# PF3D7_1027800 (60S ribosomal protein L3) in Plasmodium falciparum

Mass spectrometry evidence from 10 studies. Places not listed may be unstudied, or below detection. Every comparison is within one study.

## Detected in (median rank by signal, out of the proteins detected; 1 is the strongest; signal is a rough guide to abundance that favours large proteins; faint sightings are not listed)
- cultured cells	rank 82 of 3500 (3 studies, 36 to 270)
- cultured cells (Plasmodium falciparum with Homo sapiens)	rank 74 of 2500 (1 study)
- gametocytes	rank 100 of 4300 (1 study)
- asexual blood stage (Plasmodium falciparum with Homo sapiens)	rank 220 of 5900 (1 study)
- stage V gametocytes	rank 540 of 2300 (1 study)

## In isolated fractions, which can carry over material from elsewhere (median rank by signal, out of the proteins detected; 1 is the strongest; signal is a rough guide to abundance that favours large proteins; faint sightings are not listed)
- gametocytes, 35-45% sucrose fraction	rank 400 of 1700 (1 study)
- gametocytes, 25-35% sucrose fraction	rank 410 of 1600 (1 study)
- gametocytes, 45-60% sucrose fraction	rank 500 of 1700 (1 study)

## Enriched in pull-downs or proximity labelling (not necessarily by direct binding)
- PhIL1-BirA-GFP with biotin vs wild-type 3D7 with biotin — streptavidin pull-downs from Plasmodium falciparum PfPhIL1-BirA-GFP blood-stage parasites vs streptavidin pull-downs from Plasmodium falciparum 3D7 blood-stage parasites — 2× (n=2)
- PfAP2-P-3HA pull-down vs control pull-down — anti-HA immunoprecipitates from Plasmodium falciparum DiCre clone II3 parasites in human erythrocytes at 16 h post-invasion — 2× (n=3)
- Md1-TurboID with biotin vs untagged wild type — streptavidin pull-downs from Plasmodium falciparum NF54 gametocytes — 2.3× (n=3)